Title: Schizosaccharomyces pombe Uncharacterized membrane protein C24H6.13 (SPAC24H6.13)

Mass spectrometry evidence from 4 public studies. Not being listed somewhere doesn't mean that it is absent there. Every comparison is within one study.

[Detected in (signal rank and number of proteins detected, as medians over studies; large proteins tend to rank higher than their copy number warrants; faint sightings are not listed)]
• cultured cells — #700 of 3000 (2 studies, 610 to 800)

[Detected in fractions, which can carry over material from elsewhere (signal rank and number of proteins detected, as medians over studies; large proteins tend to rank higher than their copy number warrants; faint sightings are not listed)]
• cultured cells, culture medium — #510 of 2800 (1 study)

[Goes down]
• Schizosaccharomyces pombe whole-cell lysates; phosphate-free medium for 8 h vs before starvation: 1.4×
• Schizosaccharomyces pombe whole-cell lysates; phosphate-free medium for 12 h vs before starvation: 1.4×
• Schizosaccharomyces pombe whole-cell lysates; phosphate-free medium for 24 h vs before starvation: 1.5×
• culture medium of Schizosaccharomyces pombe cells grown in defined synthetic medium for 12 h; phosphate starvation for 12 h vs phosphate-replete medium: 1.6× (n=3)